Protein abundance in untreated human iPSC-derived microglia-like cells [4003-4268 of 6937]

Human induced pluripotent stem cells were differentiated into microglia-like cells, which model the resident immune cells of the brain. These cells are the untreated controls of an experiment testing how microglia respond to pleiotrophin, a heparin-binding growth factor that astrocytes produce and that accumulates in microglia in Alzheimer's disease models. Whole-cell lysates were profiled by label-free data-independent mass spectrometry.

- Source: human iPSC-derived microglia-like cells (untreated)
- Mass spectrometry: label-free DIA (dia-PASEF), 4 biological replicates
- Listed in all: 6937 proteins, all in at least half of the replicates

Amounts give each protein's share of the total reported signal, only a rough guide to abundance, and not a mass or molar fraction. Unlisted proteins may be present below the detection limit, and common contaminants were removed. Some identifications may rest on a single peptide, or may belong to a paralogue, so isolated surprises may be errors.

4003. LXN (Latexin) [Q9BS40] [19 ppm]
4004. SNX8 (Sorting nexin-8) [Q9Y5X2] [19 ppm]
4005. DUSP22 (Dual specificity protein phosphatase 22) [Q9NRW4] [19 ppm]
4006. TRIP4 (Activating signal cointegrator 1) [Q15650] [19 ppm]
4007. DDX50 (ATP-dependent RNA helicase DDX50) [Q9BQ39] [19 ppm]
4008. CREB1 (Cyclic AMP-responsive element-binding protein 1) [P16220] [19 ppm]
4009. MAD2L1 (Mitotic spindle assembly checkpoint protein MAD2A) [Q13257] [19 ppm]
4010. SOCS6 (Suppressor of cytokine signaling 6) [O14544] [19 ppm]
4011. SLC33A1 (Acetyl-coenzyme A transporter 1) [O00400] [19 ppm]
4012. MORF4L1 (Mortality factor 4-like protein 1) [Q9UBU8] [19 ppm]
4013. IRAK4 (Interleukin-1 receptor-associated kinase 4) [Q9NWZ3] [19 ppm]
4014. TIMMDC1 (Complex I assembly factor TIMMDC1, mitochondrial) [Q9NPL8] [19 ppm]
4015. SPTLC2 (Serine palmitoyltransferase 2) [O15270] [19 ppm]
4016. BHMT2 (S-methylmethionine--homocysteine S-methyltransferase BHMT2) [Q9H2M3] [18 ppm]
4017. ZNF512 (Zinc finger protein 512) [Q96ME7] [18 ppm]
4018. PRPSAP1 (Phosphoribosyl pyrophosphate synthase-associated protein 1) [Q14558] [18 ppm]
4019. IMPA2 (Inositol monophosphatase 2) [O14732] [18 ppm]
4020. ADD1 (Alpha-adducin) [P35611] [18 ppm]
4021. SLC25A40 (Mitochondrial glutathione transporter SLC25A40) [Q8TBP6] [18 ppm]
4022. SSBP2/SSBP3 (Single-stranded DNA-binding protein 2) [P81877] [18 ppm]
4023. HIRA (Protein HIRA) [P54198] [18 ppm]
4024. POFUT2 (GDP-fucose protein O-fucosyltransferase 2) [Q9Y2G5] [18 ppm]
4025. DGUOK (Deoxyguanosine kinase, mitochondrial) [Q16854] [18 ppm]
4026. UTP15 (U3 small nucleolar RNA-associated protein 15 homolog) [Q8TED0] [18 ppm]
4027. RUSF1 (RUS family member 1) [Q96GQ5] [18 ppm]
4028. STAU1 (Double-stranded RNA-binding protein Staufen homolog 1) [O95793] [18 ppm]
4029. TP53BP1 (TP53-binding protein 1) [Q12888] [18 ppm]
4030. ZCCHC17 (Zinc finger CCHC domain-containing protein 17) [Q9NP64] [18 ppm]
4031. MAEA (E3 ubiquitin-protein transferase MAEA) [Q7L5Y9] [18 ppm]
4032. HSPBAP1 (HSPB1-associated protein 1) [Q96EW2] [18 ppm]
4033. DEGS1 (Sphingolipid delta(4)-desaturase DES1) [O15121] [18 ppm]
4034. ASPSCR1 (Tether containing UBX domain for GLUT4) [Q9BZE9] [18 ppm]
4035. HSPA13 (Heat shock 70 kDa protein 13) [P48723] [18 ppm]
4036. PHKA2 (Phosphorylase b kinase regulatory subunit alpha, liver isoform) [P46019] [18 ppm]
4037. TRIP6 (Thyroid receptor-interacting protein 6) [Q15654] [18 ppm]
4038. SLC12A7 (Solute carrier family 12 member 7) [Q9Y666] [18 ppm]
4039. TAF2 (Transcription initiation factor TFIID subunit 2) [Q6P1X5] [18 ppm]
4040. MOB2 (MOB kinase activator 2) [Q70IA6] [18 ppm]
4041. KIAA2013 (Uncharacterized protein KIAA2013) [Q8IYS2] [18 ppm]
4042. PDE6D (Retinal rod rhodopsin-sensitive cGMP 3',5'-cyclic phosphodiesterase subunit delta) [O43924] [18 ppm]
4043. NDUFAF1 (Complex I intermediate-associated protein 30, mitochondrial) [Q9Y375] [18 ppm]
4044. YTHDF2 (YTH domain-containing family protein 2) [Q9Y5A9] [18 ppm]
4045. CHD2 (Chromodomain-helicase-DNA-binding protein 2) [O14647] [18 ppm]
4046. MAPRE2 (Microtubule-associated protein RP/EB family member 2) [Q15555] [18 ppm]
4047. LZIC (Protein LZIC) [Q8WZA0] [18 ppm]
4048. INTS6 (Integrator complex subunit 6) [Q9UL03] [18 ppm]
4049. HYCC1 (Hyccin) [Q9BYI3] [18 ppm]
4050. RNF113A (E3 ubiquitin-protein ligase RNF113A) [O15541] [18 ppm]
4051. ARPC1A (Actin-related protein 2/3 complex subunit 1A) [Q92747] [18 ppm]
4052. DTD1 (D-aminoacyl-tRNA deacylase 1) [Q8TEA8] [18 ppm]
4053. AARSD1 (Alanyl-tRNA editing protein Aarsd1) [Q9BTE6] [18 ppm]
4054. AKAP8 (A-kinase anchor protein 8) [O43823] [18 ppm]
4055. NUP50 (Nuclear pore complex protein Nup50) [Q9UKX7] [18 ppm]
4056. DNAJB12 (DnaJ homolog subfamily B member 12) [Q9NXW2] [18 ppm]
4057. NDUFV3 (NADH dehydrogenase [ubiquinone] flavoprotein 3, mitochondrial) [P56181] [18 ppm]
4058. STARD3 (StAR-related lipid transfer protein 3) [Q14849] [18 ppm]
4059. SCAMP1 (Secretory carrier-associated membrane protein 1) [O15126] [18 ppm]
4060. HMBS (Porphobilinogen deaminase) [P08397] [18 ppm]
4061. TMEM38B (Trimeric intracellular cation channel type B) [Q9NVV0] [18 ppm]
4062. CLIP1 (CAP-Gly domain-containing linker protein 1) [P30622] [18 ppm]
4063. NELFA (Negative elongation factor A) [Q9H3P2] [18 ppm]
4064. RUFY3 (Protein RUFY3) [Q7L099] [18 ppm]
4065. TGFBR1 (TGF-beta receptor type-1) [P36897] [18 ppm]
4066. TSPAN9 (Tetraspanin-9) [O75954] [18 ppm]
4067. IQSEC2 (IQ motif and SEC7 domain-containing protein 2) [Q5JU85] [18 ppm]
4068. CTSO (Cathepsin O) [P43234] [18 ppm]
4069. RFX5 (DNA-binding protein RFX5) [P48382] [18 ppm]
4070. ALKBH5 (RNA demethylase ALKBH5) [Q6P6C2] [18 ppm]
4071. RIOX1 (Ribosomal oxygenase 1) [Q9H6W3] [18 ppm]
4072. LAMTOR4 (Ragulator complex protein LAMTOR4) [Q0VGL1] [18 ppm]
4073. SMARCA2 (SWI/SNF-related matrix-associated actin-dependent regulator of chromatin subfamily A member 2) [P51531] [18 ppm]
4074. BCCIP (BRCA2 and CDKN1A-interacting protein) [Q9P287] [18 ppm]
4075. HGH1 (Protein HGH1 homolog) [Q9BTY7] [18 ppm]
4076. SLC4A2 (Anion exchange protein 2) [P04920] [18 ppm]
4077. CLCN5 (H(+)/Cl(-) exchange transporter 5) [P51795] [18 ppm]
4078. NKRF (NF-kappa-B-repressing factor) [O15226] [18 ppm]
4079. MAPK9 (Mitogen-activated protein kinase 9) [P45984] [18 ppm]
4080. NSUN5 (28S rRNA (cytosine-C(5))-methyltransferase) [Q96P11] [18 ppm]
4081. ERCC2 (General transcription and DNA repair factor IIH helicase subunit XPD) [P18074] [18 ppm]
4082. GTF2H2/GTF2H2C (General transcription factor IIH subunit 2) [Q13888] [18 ppm]
4083. UTP4 (U3 small nucleolar RNA-associated protein 4 homolog) [Q969X6] [18 ppm]
4084. MRPL30 (Large ribosomal subunit protein uL30m) [Q8TCC3] [18 ppm]
4085. HS3ST1 (Heparan sulfate glucosamine 3-O-sulfotransferase 1) [O14792] [18 ppm]
4086. PLEKHG2 (Pleckstrin homology domain-containing family G member 2) [Q9H7P9] [18 ppm]
4087. COMMD9 (COMM domain-containing protein 9) [Q9P000] [18 ppm]
4088. RPAP1 (RNA polymerase II-associated protein 1) [Q9BWH6] [18 ppm]
4089. ZC3H14 (Zinc finger CCCH domain-containing protein 14) [Q6PJT7] [18 ppm]
4090. LAMA4 (Laminin subunit alpha-4) [Q16363] [18 ppm]
4091. PIN1 (Peptidyl-prolyl cis-trans isomerase NIMA-interacting 1) [Q13526] [18 ppm]
4092. GOLGA3 (Golgin subfamily A member 3) [Q08378] [18 ppm]
4093. PTRHD1 (Putative peptidyl-tRNA hydrolase PTRHD1) [Q6GMV3] [18 ppm]
4094. ORC2 (Origin recognition complex subunit 2) [Q13416] [18 ppm]
4095. ERMP1 (Endoplasmic reticulum metallopeptidase 1) [Q7Z2K6] [18 ppm]
4096. GUF1 (Translation factor GUF1, mitochondrial) [Q8N442] [18 ppm]
4097. PEX14 (Peroxisomal membrane protein PEX14) [O75381] [18 ppm]
4098. SELENOW (Selenoprotein W) [P63302] [18 ppm]
4099. VPS50 (Syndetin) [Q96JG6] [18 ppm]
4100. CES1 (Liver carboxylesterase 1) [P23141] [18 ppm]
4101. ENY2 (Transcription and mRNA export factor ENY2) [Q9NPA8] [18 ppm]
4102. RAB3IL1 (Guanine nucleotide exchange factor for Rab-3A) [Q8TBN0] [18 ppm]
4103. CRELD2 (Protein disulfide isomerase CRELD2) [Q6UXH1] [18 ppm]
4104. UQCRH (Cytochrome b-c1 complex subunit 6, mitochondrial) [P07919] [18 ppm]
4105. COMMD1 (COMM domain-containing protein 1) [Q8N668] [18 ppm]
4106. CHD1L (Chromodomain-helicase-DNA-binding protein 1-like) [Q86WJ1] [18 ppm]
4107. COG2 (Conserved oligomeric Golgi complex subunit 2) [Q14746] [18 ppm]
4108. MRPL21 (Large ribosomal subunit protein bL21m) [Q7Z2W9] [18 ppm]
4109. CD4 (T-cell surface glycoprotein CD4) [P01730] [18 ppm]
4110. RUFY2 (RUN and FYVE domain-containing protein 2) [Q8WXA3] [18 ppm]
4111. TMEM223 (Transmembrane protein 223) [A0PJW6] [18 ppm]
4112. RBM7 (RNA-binding protein 7) [Q9Y580] [18 ppm]
4113. MACROH2A2 (Core histone macro-H2A.2) [Q9P0M6] [18 ppm]
4114. SRRM2 (Serine/arginine repetitive matrix protein 2) [Q9UQ35] [18 ppm]
4115. SLC66A1 (Lysosomal amino acid transporter 1 homolog) [Q6ZP29] [18 ppm]
4116. IRF2BPL (Probable E3 ubiquitin-protein ligase IRF2BPL) [Q9H1B7] [18 ppm]
4117. LIN7C (Protein lin-7 homolog C) [Q9NUP9] [18 ppm]
4118. PPP1R10 (Serine/threonine-protein phosphatase 1 regulatory subunit 10) [Q96QC0] [18 ppm]
4119. SLC11A1 (Natural resistance-associated macrophage protein 1) [P49279] [18 ppm]
4120. FAM20C (Extracellular serine/threonine protein kinase FAM20C) [Q8IXL6] [17 ppm]
4121. MCF2L (Guanine nucleotide exchange factor DBS) [O15068] [17 ppm]
4122. KDM2A (Lysine-specific demethylase 2A) [Q9Y2K7] [17 ppm]
4123. MLLT1 (Protein ENL) [Q03111] [17 ppm]
4124. FCHO2 (F-BAR domain only protein 2) [Q0JRZ9] [17 ppm]
4125. POLR1A (DNA-directed RNA polymerase I subunit RPA1) [O95602] [17 ppm]
4126. GOLGB1 (Golgin subfamily B member 1) [Q14789] [17 ppm]
4127. NQO2 (Ribosyldihydronicotinamide dehydrogenase [quinone]) [P16083] [17 ppm]
4128. HSD17B7 (3-keto-steroid reductase/17-beta-hydroxysteroid dehydrogenase 7) [P56937] [17 ppm]
4129. GTF3C2 (General transcription factor 3C polypeptide 2) [Q8WUA4] [17 ppm]
4130. SLC30A9 (Proton-coupled zinc antiporter SLC30A9, mitochondrial) [Q6PML9] [17 ppm]
4131. TPCN1 (Two pore channel protein 1) [Q9ULQ1] [17 ppm]
4132. ROCK2 (Rho-associated protein kinase 2) [O75116] [17 ppm]
4133. NLRC5 (Protein NLRC5) [Q86WI3] [17 ppm]
4134. DENND4B (DENN domain-containing protein 4B) [O75064] [17 ppm]
4135. CMTR1 (Cap-specific mRNA (nucleoside-2'-O-)-methyltransferase 1) [Q8N1G2] [17 ppm]
4136. DIP2B (Disco-interacting protein 2 homolog B) [Q9P265] [17 ppm]
4137. STRN4 (Striatin-4) [Q9NRL3] [17 ppm]
4138. CPD (Carboxypeptidase D) [O75976] [17 ppm]
4139. CUL9 (Cullin-9) [Q8IWT3] [17 ppm]
4140. DHX36 (ATP-dependent DNA/RNA helicase DHX36) [Q9H2U1] [17 ppm]
4141. ARHGAP15 (Rho GTPase-activating protein 15) [Q53QZ3] [17 ppm]
4142. TAF6L (TAF6-like RNA polymerase II p300/CBP-associated factor-associated factor 65 kDa subunit 6L) [Q9Y6J9] [17 ppm]
4143. EDEM3 (ER degradation-enhancing alpha-mannosidase-like protein 3) [Q9BZQ6] [17 ppm]
4144. GGA3 (ADP-ribosylation factor-binding protein GGA3) [Q9NZ52] [17 ppm]
4145. ACP5 (Tartrate-resistant acid phosphatase type 5) [P13686] [17 ppm]
4146. PSD4 (PH and SEC7 domain-containing protein 4) [Q8NDX1] [17 ppm]
4147. PI4KB (Phosphatidylinositol 4-kinase beta) [Q9UBF8] [17 ppm]
4148. UCKL1 (Uridine-cytidine kinase-like 1) [Q9NWZ5] [17 ppm]
4149. ACBD5 (Acyl-CoA-binding domain-containing protein 5) [Q5T8D3] [17 ppm]
4150. MCOLN1 (Mucolipin-1) [Q9GZU1] [17 ppm]
4151. CARD8 (Caspase recruitment domain-containing protein 8) [Q9Y2G2] [17 ppm]
4152. GCLM (Glutamate--cysteine ligase regulatory subunit) [P48507] [17 ppm]
4153. CEBPD (CCAAT/enhancer-binding protein delta) [P49716] [17 ppm]
4154. USF1 (Upstream stimulatory factor 1) [P22415] [17 ppm]
4155. DISP2 (Protein dispatched homolog 2) [A7MBM2] [17 ppm, found in 3 of 4]
4156. ST14 (Suppressor of tumorigenicity 14 protein) [Q9Y5Y6] [17 ppm]
4157. NBEA (Neurobeachin) [Q8NFP9] [17 ppm]
4158. LGALS12 (Galectin-12) [Q96DT0] [17 ppm]
4159. PTRH2 (Peptidyl-tRNA hydrolase 2, mitochondrial) [Q9Y3E5] [17 ppm]
4160. TMEM205 (Transmembrane protein 205) [Q6UW68] [17 ppm]
4161. NSA2 (Ribosome biogenesis protein NSA2 homolog) [O95478] [17 ppm]
4162. YIF1B (Protein YIF1B) [Q5BJH7] [17 ppm]
4163. YIPF3 (Protein YIPF3) [Q9GZM5] [17 ppm]
4164. VPS13D (Intermembrane lipid transfer protein VPS13D) [Q5THJ4] [17 ppm]
4165. ARHGEF40 (Rho guanine nucleotide exchange factor 40) [Q8TER5] [17 ppm]
4166. ADNP (Activity-dependent neuroprotector homeobox protein) [Q9H2P0] [17 ppm]
4167. MAP1LC3B2/MAP1LC3B (Microtubule-associated protein 1 light chain 3 beta 2) [A6NCE7] [17 ppm]
4168. CNK3/IPCEF1/IPCEF1 (CNK3/IPCEF1 fusion protein) [G9CGD6] [17 ppm]
4169. MTIF3 (Translation initiation factor IF-3, mitochondrial) [Q9H2K0] [17 ppm]
4170. HDAC3 (Histone deacetylase 3) [O15379] [17 ppm]
4171. NAXE (NAD(P)H-hydrate epimerase) [Q8NCW5] [17 ppm]
4172. SGTA (Small glutamine-rich tetratricopeptide repeat-containing protein alpha) [O43765] [17 ppm]
4173. CARD16 (Caspase recruitment domain-containing protein 16) [Q5EG05] [17 ppm]
4174. DDX54 (ATP-dependent RNA helicase DDX54) [Q8TDD1] [17 ppm]
4175. GPR84 (G-protein coupled receptor 84) [Q9NQS5] [17 ppm]
4176. DCAF5 (DDB1- and CUL4-associated factor 5) [Q96JK2] [17 ppm]
4177. RBM28 (RNA-binding protein 28) [Q9NW13] [17 ppm]
4178. SLC39A11 (Zinc transporter ZIP11) [Q8N1S5] [17 ppm]
4179. BST2 (Bone marrow stromal antigen 2) [Q10589] [17 ppm]
4180. MCEE (Methylmalonyl-CoA epimerase, mitochondrial) [Q96PE7] [17 ppm]
4181. PSMG1 (Proteasome assembly chaperone 1) [O95456] [17 ppm]
4182. TGOLN2 (Trans-Golgi network integral membrane protein 2) [O43493] [17 ppm]
4183. RBKS (Ribokinase) [Q9H477] [17 ppm]
4184. UFSP2 (Ufm1-specific protease 2) [Q9NUQ7] [17 ppm]
4185. TIFA (TRAF-interacting protein with FHA domain-containing protein A) [Q96CG3] [17 ppm]
4186. ARHGEF18 (Rho guanine nucleotide exchange factor 18) [Q6ZSZ5] [17 ppm]
4187. GPSM3 (G-protein-signaling modulator 3) [Q9Y4H4] [17 ppm]
4188. RPE (Ribulose-phosphate 3-epimerase) [Q96AT9] [17 ppm]
4189. TYROBP (TYRO protein tyrosine kinase-binding protein) [O43914] [17 ppm]
4190. DPM3 (Dolichol-phosphate mannosyltransferase subunit 3) [Q9P2X0] [17 ppm]
4191. BCAP29 (B-cell receptor-associated protein 29) [Q9UHQ4] [17 ppm]
4192. HS2ST1 (Heparan sulfate 2-O-sulfotransferase 1) [Q7LGA3] [17 ppm]
4193. C9orf72 (Guanine nucleotide exchange factor C9orf72) [Q96LT7] [17 ppm]
4194. POLDIP3 (Polymerase delta-interacting protein 3) [Q9BY77] [17 ppm]
4195. EHMT2 (Histone-lysine N-methyltransferase EHMT2) [Q96KQ7] [17 ppm]
4196. TIMM29 (Mitochondrial import inner membrane translocase subunit Tim29) [Q9BSF4] [17 ppm]
4197. GRK6 (G protein-coupled receptor kinase 6) [P43250] [17 ppm]
4198. AFG2B (ATPase family gene 2 protein homolog B) [Q9BVQ7] [17 ppm]
4199. MOCS3 (Adenylyltransferase and sulfurtransferase MOCS3) [O95396] [17 ppm]
4200. PARP10 (Protein mono-ADP-ribosyltransferase PARP10) [Q53GL7] [17 ppm]
4201. FDX1 (Adrenodoxin, mitochondrial) [P10109] [17 ppm]
4202. OARD1 (ADP-ribose glycohydrolase OARD1) [Q9Y530] [17 ppm]
4203. TDRD7 (Tudor domain-containing protein 7) [Q8NHU6] [17 ppm]
4204. RAP1GAP2 (Rap1 GTPase-activating protein 2) [Q684P5] [16 ppm]
4205. RNF13 (E3 ubiquitin-protein ligase RNF13) [O43567] [16 ppm]
4206. KPTN (KICSTOR complex protein kaptin) [Q9Y664] [16 ppm]
4207. CNBP (CCHC-type zinc finger nucleic acid binding protein) [P62633] [16 ppm]
4208. RRM1 (Ribonucleoside-diphosphate reductase large subunit) [P23921] [16 ppm]
4209. CFAP20 (Cilia- and flagella-associated protein 20) [Q9Y6A4] [16 ppm]
4210. NLRX1 (NLR family member X1) [Q86UT6] [16 ppm]
4211. MVB12A (Multivesicular body subunit 12A) [Q96EY5] [16 ppm]
4212. POLR1E (DNA-directed RNA polymerase I subunit RPA49) [Q9GZS1] [16 ppm]
4213. WRNIP1 (ATPase WRNIP1) [Q96S55] [16 ppm]
4214. NLRP2 (NACHT, LRR and PYD domains-containing protein 2) [Q9NX02] [16 ppm]
4215. TAP1 (Antigen peptide transporter 1) [Q03518] [16 ppm]
4216. THG1L (Probable tRNA(His) guanylyltransferase) [Q9NWX6] [16 ppm]
4217. APOL2 (Apolipoprotein L2) [Q9BQE5] [16 ppm]
4218. TRIM65 (E3 ubiquitin-protein ligase TRIM65) [Q6PJ69] [16 ppm]
4219. SNX7 (Sorting nexin-7) [Q9UNH6] [16 ppm]
4220. MTG1 (Mitochondrial ribosome-associated GTPase 1) [Q9BT17] [16 ppm]
4221. CEBPA (CCAAT/enhancer-binding protein alpha) [P49715] [16 ppm]
4222. MLST8 (Target of rapamycin complex subunit LST8) [Q9BVC4] [16 ppm]
4223. APOOL (MICOS complex subunit MIC27) [Q6UXV4] [16 ppm]
4224. SCAI (Protein SCAI) [Q8N9R8] [16 ppm]
4225. DHRS7B (Dehydrogenase/reductase SDR family member 7B) [Q6IAN0] [16 ppm]
4226. RETREG3 (Reticulophagy regulator 3) [Q86VR2] [16 ppm]
4227. BLTP3A (Bridge-like lipid transfer protein family member 3A) [Q6BDS2] [16 ppm]
4228. TMEM147 (BOS complex subunit TMEM147) [Q9BVK8] [16 ppm]
4229. CPM (Carboxypeptidase M) [P14384] [16 ppm]
4230. LPP (Lipoma-preferred partner) [Q93052] [16 ppm]
4231. CTSF (Cathepsin F) [Q9UBX1] [16 ppm]
4232. MPG (DNA-3-methyladenine glycosylase) [P29372] [16 ppm]
4233. DCAF11 (DDB1- and CUL4-associated factor 11) [Q8TEB1] [16 ppm]
4234. CNOT6L (CCR4-NOT transcription complex subunit 6-like) [Q96LI5] [16 ppm]
4235. CD82 (CD82 antigen) [P27701] [16 ppm]
4236. CLASP1 (CLIP-associating protein 1) [Q7Z460] [16 ppm]
4237. PDLIM7 (PDZ and LIM domain protein 7) [Q9NR12] [16 ppm]
4238. PRKD3 (Serine/threonine-protein kinase D3) [O94806] [16 ppm]
4239. SIL1 (Nucleotide exchange factor SIL1) [Q9H173] [16 ppm]
4240. B3GAT3 (Galactosylgalactosylxylosylprotein 3-beta-glucuronosyltransferase 3) [O94766] [16 ppm]
4241. GXYLT1 (Glucoside xylosyltransferase 1) [Q4G148] [16 ppm]
4242. ANKRD28 (Serine/threonine-protein phosphatase 6 regulatory ankyrin repeat subunit A) [O15084] [16 ppm]
4243. TMEM209 (Transmembrane protein 209) [Q96SK2] [16 ppm]
4244. ZNF330 (Zinc finger protein 330) [Q9Y3S2] [16 ppm]
4245. SMARCD3 (SWI/SNF-related matrix-associated actin-dependent regulator of chromatin subfamily D member 3) [Q6STE5] [16 ppm]
4246. ZNHIT2 (Zinc finger HIT domain-containing protein 2) [Q9UHR6] [16 ppm]
4247. PLPP1 (Phospholipid phosphatase 1) [O14494] [16 ppm]
4248. WDR45 (WD repeat domain phosphoinositide-interacting protein 4) [Q9Y484] [16 ppm]
4249. PDE1B (Dual specificity calcium/calmodulin-dependent 3',5'-cyclic nucleotide phosphodiesterase 1B) [Q01064] [16 ppm]
4250. INTS7 (Integrator complex subunit 7) [Q9NVH2] [16 ppm]
4251. PDK1 ([Pyruvate dehydrogenase (acetyl-transferring)] kinase isozyme 1, mitochondrial) [Q15118] [16 ppm]
4252. TXNDC9 (Thioredoxin domain-containing protein 9) [O14530] [16 ppm]
4253. HGD (Homogentisate 1,2-dioxygenase) [Q93099] [16 ppm]
4254. STRADA (STE20-related kinase adapter protein alpha) [Q7RTN6] [16 ppm]
4255. RPF1 (Ribosome production factor 1) [Q9H9Y2] [16 ppm]
4256. RNF114 (E3 ubiquitin-protein ligase RNF114) [Q9Y508] [16 ppm]
4257. GNPNAT1 (Glucosamine 6-phosphate N-acetyltransferase) [Q96EK6] [16 ppm]
4258. APH1B (Gamma-secretase subunit APH-1B) [Q8WW43] [16 ppm]
4259. NABP1/NABP2 (SOSS complex subunit B2) [Q96AH0] [16 ppm]
4260. SLC2A1 (Solute carrier family 2, facilitated glucose transporter member 1) [P11166] [16 ppm]
4261. TMX2 (Thioredoxin-related transmembrane protein 2) [Q9Y320] [16 ppm]
4262. TRMT6 (tRNA (adenine(58)-N(1))-methyltransferase non-catalytic subunit TRM6) [Q9UJA5] [16 ppm]
4263. METTL3 (N(6)-adenosine-methyltransferase catalytic subunit METTL3) [Q86U44] [16 ppm]
4264. SDS (L-serine dehydratase/L-threonine deaminase) [P20132] [16 ppm]
4265. TECPR1 (Tectonin beta-propeller repeat-containing protein 1) [Q7Z6L1] [16 ppm]
4266. GDPGP1 (GDP-D-glucose phosphorylase 1) [Q6ZNW5] [16 ppm]
4267. MCAT (Malonyl-CoA-acyl carrier protein transacylase, mitochondrial) [Q8IVS2] [16 ppm]
4268. CXXC1 (CXXC-type zinc finger protein 1) [Q9P0U4] [16 ppm]